## RPL15B Large ribosomal subunit protein eL15B, Saccharomyces cerevisiae

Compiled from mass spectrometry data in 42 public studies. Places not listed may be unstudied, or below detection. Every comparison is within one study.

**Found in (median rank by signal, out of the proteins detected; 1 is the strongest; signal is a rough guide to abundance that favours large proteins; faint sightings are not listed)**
- meiotic cells  #180 of 2600 (1 study)
- cultured cells  #1200 of 3400 (36 studies, middle half 670 to 1700)

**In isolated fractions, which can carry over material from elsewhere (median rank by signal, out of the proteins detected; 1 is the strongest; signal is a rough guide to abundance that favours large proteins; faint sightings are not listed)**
- cultured cells, nucleus  #160 of 3400 (1 study)
- cultured cells, 78,000 g pellet  #450 of 2800 (1 study)
- cultured cells, mitochondria  #670 of 4100 (1 study)

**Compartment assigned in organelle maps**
- ribosome  yeast cells

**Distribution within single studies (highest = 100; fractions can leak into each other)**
- fractions of cultured cells: 78,000 g pellet 100, 24,000 g pellet 31, cytosol 19, 12,000 g pellet 18, down to 6,000 g pellet 11

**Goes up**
- 2 h glycerol at 37°C vs glucose, wild type — Saccharomyces cerevisiae BY4741 cells — 1.6-fold (n=4)

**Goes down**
- nitrogen limitation (C/N 30) vs carbon limitation — Saccharomyces cerevisiae chemostat cultures at dilution rate 0.2 per hour — 1.7-fold (n=2)
- nitrogen limitation (C/N 50) vs carbon limitation — Saccharomyces cerevisiae chemostat cultures at dilution rate 0.2 per hour — 1.7-fold (n=2)
- glycerol-evolved clones vs parental strain, grown in the glycerol evolution medium — diploid wine yeast Saccharomyces cerevisiae cultures grown in the glycerol evolution medium (glycerol, phenylalanine, threonine) — 2.5-fold (n=3)
- pho81 deletion vs wild type, both under phosphate starvation — Saccharomyces cerevisiae W303-derived yeast cells — quantified only in WT phosphate-starved (n=3)

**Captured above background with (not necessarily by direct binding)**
- Pwp2-GFP pull-down vs GFP alone, both with b2-DHFR clogger induced — GFP-Trap pull-downs from baker's yeast cells — quantified only in Pwp2 clogger (n=4)
- FLAG-tagged Jlp2 pull-down vs HA-tagged Jlp2 control — anti-FLAG pull-downs from Saccharomyces cerevisiae cells — 8.8-fold (n=4)